== Saccharomyces cerevisiae MSE1 Glutamate--tRNA ligase, mitochondrial ==

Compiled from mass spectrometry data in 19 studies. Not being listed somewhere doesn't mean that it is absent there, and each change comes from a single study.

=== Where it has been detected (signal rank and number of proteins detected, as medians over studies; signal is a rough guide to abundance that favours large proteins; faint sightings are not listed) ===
cultured cells  no. 2100 of 3600 (13 studies, middle half 1200 to 2400)

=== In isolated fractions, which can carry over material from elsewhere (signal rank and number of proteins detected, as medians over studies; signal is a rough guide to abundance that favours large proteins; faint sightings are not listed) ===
cultured cells, mitochondria  no. 430 of 2000 (2 studies, 300 to 550)

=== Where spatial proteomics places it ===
mitochondrion  yeast cells

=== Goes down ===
Saccharomyces cerevisiae chemostat cultures at dilution rate 0.2 per hour; nitrogen limitation (C/N 30) vs carbon limitation: 1.4× (n=2)
Saccharomyces cerevisiae chemostat cultures at dilution rate 0.2 per hour; nitrogen limitation (C/N 50) vs carbon limitation: 1.8× (n=2)
Saccharomyces cerevisiae chemostat cultures at dilution rate 0.2 per hour; nitrogen limitation (C/N 115) vs carbon limitation: 2.2× (n=2)

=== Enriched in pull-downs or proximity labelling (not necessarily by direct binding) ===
anti-V5 pull-downs from mitochondria of yeast deletion strains (first bait-gene pair, fmp-named); V5-tagged fmp-named bait pull-down vs empty vector pull-down: 6.9× (n=3)

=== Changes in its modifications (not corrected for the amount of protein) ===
S24 phosphorylation (P48525): Saccharomyces cerevisiae wild-type cells grown in synthetic dextrose complete medium; nitrogen starvation vs exponential growth, wild type: 2× lower (n=6)